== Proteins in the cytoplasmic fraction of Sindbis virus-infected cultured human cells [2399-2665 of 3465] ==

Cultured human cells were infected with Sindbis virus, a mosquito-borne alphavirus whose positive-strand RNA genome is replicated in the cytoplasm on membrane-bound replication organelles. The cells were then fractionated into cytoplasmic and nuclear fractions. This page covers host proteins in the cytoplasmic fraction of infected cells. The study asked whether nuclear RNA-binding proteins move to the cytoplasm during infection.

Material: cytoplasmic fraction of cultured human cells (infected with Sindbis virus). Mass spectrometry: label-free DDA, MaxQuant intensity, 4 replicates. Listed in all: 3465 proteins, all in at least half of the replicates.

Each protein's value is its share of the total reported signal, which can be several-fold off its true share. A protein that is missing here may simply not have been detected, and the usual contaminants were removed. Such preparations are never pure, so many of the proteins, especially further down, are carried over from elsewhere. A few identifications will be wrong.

rank,gene,share (ppm),found_in,usual_location
2399,MPHOSPH10,17,4/4,nucleus and nucleolus
2400,CWC15,17,4/4,nucleus
2401,IK,17,4/4,nucleus and nucleoplasm
2402,NDUFA6,17,4/4,mitochondrion
2403,HTT,17,4/4,cytoplasm and nucleus
2404,KIF21A,17,4/4,cytoplasm and cytoskeleton
2405,STXBP3,17,4/4,cytoplasm and cytosol
2406,SPC25,17,4/4,nucleus and chromosome
2407,PIP4K2C,17,4/4,endoplasmic reticulum and cytoplasm
2408,RABGGTB,16,4/4,
2409,OTUD5,16,4/4,nucleus
2410,NCAM1,16,4/4,cell membrane and secreted
2411,PCYOX1L,16,4/4,secreted
2412,NDUFB4,16,4/4,mitochondrion
2413,SAP30BP,16,4/4,nucleus
2414,SNX4,16,4/4,early endosome membrane
2415,CHMP4A,16,4/4,cytoplasmic vesicle membrane and late endosome membrane
2416,PDS5B,16,4/4,nucleus
2417,TRMT2A,16,4/4,cytoplasm and cytosol
2418,UBE2S,16,4/4,
2419,WAC,16,4/4,nucleus
2420,H2BC21/H2BC3/H2BC17/…,16,4/4,nucleus and chromosome
2421,WASHC2A/WASHC2C,16,4/4,early endosome membrane and cell membrane
2422,MRPS15,16,4/4,mitochondrion
2423,ICMT,16,4/4,endoplasmic reticulum
2424,WDR89,16,4/4,
2425,MAGT1,16,4/4,cell membrane and endoplasmic reticulum
2426,CRBN,16,3/4,cytoplasm and nucleus
2427,ZCCHC8,16,4/4,nucleus and nucleoplasm
2428,TRIP12,16,4/4,nucleus and nucleoplasm
2429,GNL2,16,4/4,nucleus and nucleolus
2430,FKBP11,16,4/4,membrane
2431,SNAP29,16,4/4,cytoplasm and Golgi
2432,POLD1,16,4/4,nucleus
2433,EXOSC4,16,4/4,cytoplasm and nucleus
2434,GSK3B,16,4/4,cytoplasm and nucleus
2435,METTL2B,16,4/4,cytoplasm
2436,CDK5,16,4/4,cytoplasm and nucleus
2437,NKRF,16,4/4,nucleus and nucleolus
2438,TOE1,16,4/4,nucleus and nucleolus
2439,MRPL17,16,4/4,mitochondrion
2440,RCOR1,16,4/4,nucleus
2441,RNF2,16,4/4,nucleus and cytoplasm
2442,MICOS13,16,4/4,mitochondrion
2443,ERGIC2,16,4/4,endoplasmic reticulum and Golgi
2444,TJP2,16,4/4,cell junction and adherens junction
2445,FAM107B,16,3/4,
2446,ABCF3,16,4/4,
2447,DAD1,15,4/4,endoplasmic reticulum
2448,RAC3,15,4/4,cytoplasm and endomembrane system
2449,MPDU1,15,4/4,membrane
2450,BAIAP2L1,15,4/4,cytoplasm and cytoskeleton
2451,PPP6C,15,4/4,mitochondrion and cytoplasm
2452,CHAF1B,15,4/4,nucleus and cytoplasm
2453,QKI,15,4/4,nucleus and cytoplasm
2454,SHOC2,15,4/4,cytoplasm and nucleus
2455,SCARB2,15,4/4,lysosome
2456,CDK6,15,4/4,cytoplasm and nucleus
2457,DDX41,15,4/4,nucleus and cytoplasm
2458,ARID1A,15,4/4,nucleus
2459,PEG10,15,4/4,extracellular vesicle membrane and cytoplasm
2460,MTPAP,15,4/4,cytoplasm and mitochondrion
2461,TDRKH,15,4/4,cytoplasm and mitochondrion
2462,OSTF1,15,4/4,cytoplasm
2463,ACAA1,15,4/4,peroxisome
2464,LNPEP,15,4/4,cell membrane and secreted
2465,FMR1,15,4/4,cytoplasm and cytoplasmic ribonucleoprotein granule
2466,GTF3C5,15,4/4,nucleus
2467,HDHD2,15,4/4,
2468,GRAMD1A,15,4/4,endoplasmic reticulum and cell membrane
2469,ZNF326,15,4/4,nucleus
2470,MGMT,15,4/4,nucleus
2471,SMG9,15,4/4,
2472,GPN1,15,4/4,cytoplasm and nucleus
2473,AP1S1,15,4/4,Golgi and cytoplasmic vesicle membrane
2474,PWWP2A,15,4/4,nucleus
2475,PUM3,15,4/4,nucleus and nucleolus
2476,LTN1,15,4/4,cytoplasm and cytosol
2477,SPCS3,15,3/4,endoplasmic reticulum
2478,SSU72,15,4/4,nucleus and cytoplasm
2479,SPRYD4,15,4/4,
2480,PREB,15,4/4,endoplasmic reticulum and nucleus
2481,NUP43,15,4/4,chromosome and centromere
2482,MRPS21,15,4/4,mitochondrion
2483,NUBP2,15,4/4,nucleus and cytoplasm
2484,POLR2E,15,4/4,nucleus and nucleolus
2485,CUTC,15,4/4,cytoplasm and nucleus
2486,TXNDC9,15,4/4,cytoplasm and nucleus
2487,PELP1,15,4/4,nucleus and nucleolus
2488,HAUS5,15,4/4,cytoplasm and cytoskeleton
2489,ATP6AP1,15,4/4,endoplasmic reticulum and cytoplasmic vesicle
2490,DR1,15,4/4,nucleus
2491,EGLN1,15,4/4,cytoplasm and nucleus
2492,ARHGEF7,14,4/4,cell junction and focal adhesion
2493,BCKDHA,14,4/4,mitochondrion
2494,DPP9,14,4/4,cytoplasm and cytosol
2495,KIF23,14,4/4,nucleus and cytoplasm
2496,CLASP2,14,4/4,cytoplasm and cytoskeleton
2497,HMGN1,14,4/4,nucleus and cytoplasm
2498,MARK2,14,4/4,cell membrane and cytoplasm
2499,RBM14,14,4/4,nucleus and nucleolus
2500,GINS3,14,4/4,nucleus and chromosome
2501,SCRN3,14,4/4,
2502,RALGAPB,14,4/4,
2503,ERCC6L,14,4/4,chromosome and centromere
2504,LCLAT1,14,4/4,endoplasmic reticulum
2505,DCPS,14,4/4,cytoplasm and nucleus
2506,TMEM11,14,4/4,mitochondrion
2507,MRPL50,14,4/4,mitochondrion
2508,NUP85,14,4/4,nucleus and nuclear pore complex
2509,PDHX,14,4/4,mitochondrion
2510,LEO1,14,4/4,nucleus
2511,HIGD1A/HIGD1C,14,4/4,mitochondrion
2512,MRPL21,14,4/4,mitochondrion
2513,UBE2T,14,4/4,nucleus
2514,ABHD14B,14,4/4,cytoplasm and nucleus
2515,ATL2,14,4/4,endoplasmic reticulum
2516,DNAJC10,14,4/4,endoplasmic reticulum
2517,MRPS33,14,4/4,mitochondrion
2518,RPS6KA1,14,4/4,nucleus and cytoplasm
2519,UFSP2,14,4/4,endoplasmic reticulum and cytoplasm
2520,GINS1,14,4/4,nucleus and chromosome
2521,NDUFV1,14,4/4,mitochondrion
2522,PTPN9,14,4/4,cytoplasm
2523,SEPTIN6,14,4/4,cytoplasm and cytoskeleton
2524,SIGMAR1,14,4/4,nucleus and cytoplasmic vesicle
2525,COQ5,14,4/4,mitochondrion
2526,PYCR1,14,4/4,mitochondrion
2527,PCID2,14,4/4,cytoplasm and nucleus
2528,OCRL,14,4/4,cytoplasmic vesicle and phagosome membrane
2529,TIMM29,14,4/4,mitochondrion
2530,CEP43,14,4/4,cytoplasm and cytoskeleton
2531,GBA1,14,4/4,lysosome
2532,NDUFC2/NDUFC2-KCTD14,14,4/4,mitochondrion
2533,USP16,14,4/4,nucleus and cytoplasm
2534,PRKAR1A,14,4/4,cell membrane
2535,DNAJC19,14,4/4,mitochondrion
2536,NAGK,14,4/4,
2537,DCUN1D1,14,4/4,nucleus and cytoplasm
2538,BCS1L,14,4/4,mitochondrion
2539,RAB23,14,4/4,cell membrane and cytoplasm
2540,GUK1,14,4/4,photoreceptor inner segment and cytoplasm
2541,RNF214,14,4/4,
2542,MPP1,14,4/4,cell membrane and cell projection
2543,UPF3B,14,4/4,nucleus and cytoplasm
2544,TUBB3,14,4/4,cytoplasm and cytoskeleton
2545,LMF2,14,4/4,endoplasmic reticulum
2546,SAMD4B,14,4/4,cytoplasm and nucleus
2547,PCYT2,14,3/4,
2548,PDE6D,14,4/4,cytoplasm and cytosol
2549,XRCC4,14,4/4,nucleus and chromosome
2550,PLBD2,13,4/4,lysosome
2551,UBR7,13,4/4,
2552,WDR45B,13,4/4,preautophagosomal structure and lysosome
2553,GINS2,13,4/4,nucleus and chromosome
2554,GMDS,13,4/4,
2555,GPAA1,13,4/4,endoplasmic reticulum
2556,RLIG1,13,4/4,
2557,LSG1,13,4/4,cytoplasm and endoplasmic reticulum
2558,PARD3,13,4/4,cytoplasm and endomembrane system
2559,CTSB,13,3/4,lysosome and melanosome
2560,SRA1,13,4/4,nucleus and cytoplasm
2561,SURF4,13,4/4,endoplasmic reticulum and Golgi
2562,MRPL18,13,4/4,mitochondrion
2563,NDUFB3,13,4/4,mitochondrion
2564,ACSL1,13,4/4,mitochondrion and peroxisome
2565,WDHD1,13,4/4,nucleus and nucleoplasm
2566,ASH2L,13,4/4,nucleus
2567,NVL,13,4/4,nucleus and nucleoplasm
2568,HP1BP3,13,3/4,nucleus and chromosome
2569,AGTRAP,13,4/4,endoplasmic reticulum and Golgi
2570,TARBP2,13,4/4,cytoplasm and perinuclear region
2571,EXOC1,13,4/4,midbody and midbody ring
2572,POGLUT2,13,4/4,endoplasmic reticulum
2573,TERF1,13,4/4,nucleus and cytoplasm
2574,TJP1,13,4/4,cell membrane and cell junction
2575,METTL3,13,4/4,nucleus and cytoplasm
2576,CDK9,13,4/4,nucleus and cytoplasm
2577,RRS1,13,4/4,nucleus and nucleolus
2578,KIF2C,13,4/4,cytoplasm and cytoskeleton
2579,MARK3,13,4/4,cell membrane and cell projection
2580,HEBP1,13,4/4,cytoplasm
2581,TAMM41,13,4/4,mitochondrion
2582,DCAF8,13,4/4,nucleus and cytoplasm
2583,HMBS,13,4/4,cytoplasm and cytosol
2584,RABGAP1,13,4/4,cytoplasm and cytosol
2585,OCLN,13,4/4,cell membrane and cell junction
2586,PLOD3,13,4/4,rough endoplasmic reticulum and endoplasmic reticulum
2587,ARAF,13,4/4,
2588,SFXN4,13,4/4,mitochondrion
2589,CCDC134,13,4/4,endoplasmic reticulum and secreted
2590,FHOD1,13,4/4,cytoplasm and cytoskeleton
2591,NAA20,13,4/4,cytoplasm and nucleus
2592,RPP38,13,4/4,nucleus and nucleolus
2593,USP24,13,4/4,
2594,DNAJA3,13,4/4,mitochondrion and cytoplasm
2595,PIP4K2A,13,4/4,cell membrane and nucleus
2596,THEM6,13,4/4,secreted
2597,CRLF3,13,4/4,cytoplasm
2598,GAMT,13,4/4,
2599,ROCK1,13,4/4,cytoplasm and cytoskeleton
2600,MYO1C,13,4/4,cytoplasm and nucleus
2601,MTRR,13,4/4,cytoplasm
2602,TMEM65,13,4/4,cell membrane and mitochondrion
2603,ELMO2,13,4/4,cytoplasm and cytosol
2604,MCCC1,13,4/4,mitochondrion
2605,EFL1,13,4/4,
2606,AQR,13,4/4,nucleus and nucleoplasm
2607,YTHDF1,13,4/4,cytoplasm and p-body
2608,DHTKD1,13,4/4,mitochondrion
2609,IRAK1,13,4/4,cytoplasm and nucleus
2610,RBFOX2,13,4/4,nucleus and cytoplasm
2611,SBNO1,13,4/4,nucleus
2612,POLR2C,13,4/4,nucleus
2613,BMS1,12,4/4,nucleus and nucleolus
2614,NT5C3A,12,4/4,cytoplasm and endoplasmic reticulum
2615,MICALL1,12,4/4,recycling endosome membrane and late endosome membrane
2616,FKBP15,12,4/4,cytoplasm and cell projection
2617,MGST3,12,4/4,mitochondrion
2618,EIF1AD,12,4/4,nucleus
2619,ATP6V1D,12,4/4,membrane and cytoplasmic vesicle
2620,NRBP1,12,4/4,cytoplasm and cell cortex
2621,UBE3C,12,4/4,
2622,PAF1,12,4/4,nucleus
2623,RAB5B,12,4/4,cell membrane and early endosome membrane
2624,OGFOD1,12,4/4,cytoplasm and nucleus
2625,PKP2,12,4/4,nucleus and cell junction
2626,CISD1,12,4/4,mitochondrion
2627,LYPLAL1,12,4/4,cytoplasm and cytosol
2628,TRUB1,12,4/4,nucleus and cytoplasm
2629,PPCS,12,4/4,
2630,NEDD1,12,4/4,cytoplasm and cytoskeleton
2631,WDR3,12,3/4,nucleus and nucleolus
2632,CTPS2,12,4/4,
2633,ACYP1,12,4/4,
2634,SLC30A7,12,4/4,Golgi and cytoplasmic vesicle
2635,STX18,12,4/4,endoplasmic reticulum and Golgi
2636,FAM3C,12,3/4,secreted and cytoplasmic vesicle
2637,ERGIC1,12,4/4,endoplasmic reticulum and Golgi
2638,GEMIN6,12,4/4,nucleus and nucleoplasm
2639,MKRN2,12,4/4,cytoplasm and nucleus
2640,UTRN,12,4/4,postsynaptic cell membrane and cytoplasm
2641,MRPS16,12,4/4,mitochondrion
2642,GNAI3,12,4/4,cytoplasm and cell membrane
2643,MYEF2,12,4/4,nucleus
2644,TBL3,12,4/4,nucleus and nucleolus
2645,ASCC2,12,4/4,nucleus
2646,TRABD,12,4/4,
2647,FXN,12,4/4,mitochondrion and cytoplasm
2648,DCTN3,12,4/4,cytoplasm and cytoskeleton
2649,DDX50,12,4/4,nucleus and nucleolus
2650,SLC7A5/SLC7A7,12,4/4,apical cell membrane and cell membrane
2651,TACC1,12,4/4,cytoplasm and nucleus
2652,EPN1,12,4/4,cytoplasm and cell membrane
2653,CHUK,12,4/4,cytoplasm and nucleus
2654,AGO2,12,4/4,cytoplasm and p-body
2655,ARMC1,12,4/4,cytoplasm and mitochondrion
2656,RRP1B,12,4/4,nucleus and nucleolus
2657,AKT1S1,12,4/4,cytoplasm and cytosol
2658,QTRT2,12,4/4,cytoplasm and mitochondrion
2659,SRPK2,12,4/4,cytoplasm and nucleus
2660,VAC14,12,4/4,endosome membrane and microsome membrane
2661,SLC29A1,12,4/4,basolateral cell membrane and apical cell membrane
2662,SAFB2,12,4/4,cytoplasm and nucleus
2663,TERF2IP,12,4/4,nucleus and cytoplasm
2664,PSMG4,11,4/4,
2665,HOOK3,11,4/4,cytoplasm and cytoskeleton